MGAL_10B004040, Peroxiredoxin 6, 1-Cys peroxiredoxin, Mytilus galloprovincialis

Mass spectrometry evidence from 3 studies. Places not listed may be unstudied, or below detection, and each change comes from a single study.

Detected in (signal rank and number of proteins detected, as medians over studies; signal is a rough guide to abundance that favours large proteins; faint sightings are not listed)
- gill [#80 of 3600 (1 study)]
- hemocytes [#87 of 1100 (1 study)]
- oocytes [#300 of 2700 (1 study)]